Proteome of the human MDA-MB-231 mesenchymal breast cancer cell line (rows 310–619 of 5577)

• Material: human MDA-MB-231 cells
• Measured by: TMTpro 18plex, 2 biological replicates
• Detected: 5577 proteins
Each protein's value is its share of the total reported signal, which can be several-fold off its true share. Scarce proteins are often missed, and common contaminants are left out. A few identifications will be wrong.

gene,abundance (%)
NUP98,0.057
GANAB,0.057
GEMIN4,0.057
COPB2,0.057
UPF1,0.057
RNF213,0.057
ACACA,0.056
YWHAE,0.056
UBA6,0.056
ACO1,0.056
PSMD3,0.056
RPL24,0.056
GMPS,0.056
LMNB1,0.056
SUPT5H,0.056
EDC4,0.056
GNL3,0.056
THOC2,0.055
TXNRD1,0.055
BAZ1B,0.055
PLS3,0.055
NUP155,0.055
QARS1,0.055
SRRT,0.055
WDR36,0.055
EIF3D,0.054
NCEH1,0.054
NAT10,0.054
PSMD13,0.054
HCFC1,0.054
CNN3,0.054
PSMC3,0.054
U2SURP,0.054
IQGAP3,0.054
PCBP1,0.054
NRDC,0.054
RPS12,0.054
EIF5,0.054
DDX27,0.054
SLC3A2,0.054
PAICS,0.053
SLC25A5,0.053
ANLN,0.053
HK2,0.053
HNRNPDL,0.053
PTBP1,0.053
EIF4A3,0.053
PRRC2C,0.053
PABPC1,0.053
CCAR2,0.053
PDIA3,0.053
IARS2,0.053
RBM12,0.053
PRMT1,0.052
IGF2R,0.052
DNAJB1,0.052
GEMIN5,0.052
PRPF6,0.052
RPL12,0.052
POLR2B,0.052
SRP54,0.052
RIF1,0.052
TGM2,0.052
EEF1B2,0.051
CAPN2,0.051
ASCC3,0.051
PYGB,0.051
RPL8,0.051
EIF2AK2,0.051
AP3B1,0.051
NOP56,0.051
SEPTIN9,0.05
PABPC4,0.05
SARS1,0.05
ERAP1,0.05
IPO4,0.05
LTA4H,0.05
ATP2A2,0.05
CALB2,0.05
SFPQ,0.05
MCM4,0.05
RAB3GAP2,0.05
ATP5F1A,0.05
ABCF2,0.05
PCNA,0.049
ARHGEF1,0.049
NUP160,0.049
COPG1,0.049
ZNF638,0.049
OPA1,0.049
LGALS1,0.049
AP2B1,0.049
EHD1,0.049
UTP14A,0.049
DHX29,0.049
PPIB,0.049
AP3D1,0.049
DDX18,0.049
NONO,0.049
API5,0.049
ITGB1,0.049
ALDH7A1,0.048
RBM25,0.048
VDAC2,0.048
AQR,0.048
DNM1L,0.048
HSPA4L,0.048
PSAT1,0.048
G6PD,0.048
CLIC4,0.048
SCFD1,0.048
DYNC1LI1,0.048
SF3A3,0.048
HSD17B4,0.048
TIMM44,0.048
CLUH,0.048
DIMT1,0.047
RRM1,0.047
MMS19,0.047
MCM3,0.047
GOLGB1,0.047
PAK2,0.047
CANX,0.047
DNMBP,0.047
TP53,0.047
RPS11,0.047
RPLP2,0.046
RPL9,0.046
CTNNA1,0.046
PDLIM5,0.046
PUF60,0.046
EXOSC10,0.046
KNTC1,0.046
RAN,0.046
FH,0.046
SRPRA,0.046
NCKAP1,0.046
MSH2,0.046
ACO2,0.046
SHMT2,0.046
DARS1,0.046
RBM28,0.046
ITGA6,0.046
RPL38,0.046
ASNS,0.046
EIF3L,0.046
ITGA3,0.046
TRMT10C,0.046
HP1BP3,0.046
ESF1,0.046
UAP1,0.046
PNPT1,0.046
CDC42,0.045
ZFR,0.045
USP9X,0.045
GSTO1,0.045
TRIP11,0.045
RPS19,0.045
ACIN1,0.045
PSMD12,0.045
YWHAQ,0.045
PDS5B,0.045
HNRNPL,0.045
SLC25A24,0.045
KRT7,0.045
GNL2,0.045
RPN1,0.045
UTP15,0.045
OGDH,0.044
NOC3L,0.044
WDR75,0.044
HNRNPUL2,0.044
TUBA4A,0.044
AHSA1,0.044
DCTN1,0.044
ATAD2,0.044
LARP1,0.044
AP1G1,0.044
RFC4,0.043
RPLP1,0.043
ACADVL,0.043
GNAS,0.043
AHCTF1,0.043
NOL11,0.043
SSB,0.043
PUM3,0.043
NOP2,0.043
RPL10,0.043
ITPR3,0.043
PCBP2,0.043
DLAT,0.043
ARHGAP29,0.043
DDX24,0.043
TRAP1,0.043
ARHGAP18,0.042
FEN1,0.042
SEC31A,0.042
NSUN2,0.042
PAPOLA,0.042
NME2,0.042
U2AF2,0.042
ARF6,0.042
BIRC6,0.042
NARS1,0.042
ADAR,0.042
TRIM25,0.042
NUP133,0.042
DLGAP5,0.042
TJP2,0.042
HNRNPA2B1,0.042
EIF3F,0.042
EIF2S1,0.042
CUL1,0.042
TMPO,0.042
ESYT2,0.042
EMC1,0.042
NOC2L,0.042
SYNCRIP,0.042
PSMC1,0.042
HNRNPAB,0.042
GFPT1,0.042
USP14,0.042
GSTP1,0.042
RPL13,0.041
MTHFD1L,0.041
METAP2,0.041
BZW2,0.041
ALDH9A1,0.041
HNRNPUL1,0.041
SPR,0.041
ADSS2,0.041
EIF2A,0.041
MTA2,0.041
MYO1B,0.041
BMS1,0.041
MCM6,0.041
SEC24C,0.041
PSMA1,0.041
RPS23,0.041
BCCIP,0.041
AP1B1,0.041
PYGL,0.041
RPS25,0.04
BTF3,0.04
POLD1,0.04
USO1,0.04
SMARCA5,0.04
PSME1,0.04
ESYT1,0.04
LAP3,0.04
BRIX1,0.04
PRMT5,0.04
ERO1A,0.04
PREP,0.04
UNC45A,0.04
PICALM,0.04
HERC4,0.04
EPPK1,0.04
CAPN1,0.04
PAFAH1B1,0.039
IPO9,0.039
EIF4A1,0.039
SF3A1,0.039
MACROH2A1,0.039
RBMX,0.039
CHD4,0.039
NOMO2,0.039
PIK3R4,0.039
RPS15A,0.039
INTS1,0.039
SCP2,0.039
UBR5,0.039
USP24,0.039
GOLGA3,0.039
PFAS,0.039
EED,0.039
MDH1,0.039
FRYL,0.039
MARS1,0.039
CNDP2,0.039
KIF11,0.039
ARHGEF2,0.039
TOMM70,0.039
GET3,0.039
FARSB,0.039
PPP2R1A,0.039
PPME1,0.039
DDX6,0.039
MYO9B,0.039
PLAA,0.038
CARS1,0.038
CUL2,0.038
CEBPZ,0.038
HK1,0.038
EIF2B1,0.038
PPA1,0.038
BRD4,0.038
GSPT1,0.038
DKC1,0.038
USP7,0.038
CHERP,0.038
UBAP2L,0.038
DNAJC13,0.038
PSMA6,0.038
PDIA6,0.038
NOP58,0.038
HECTD1,0.038
APEH,0.038
DNAJA1,0.038
DDX52,0.038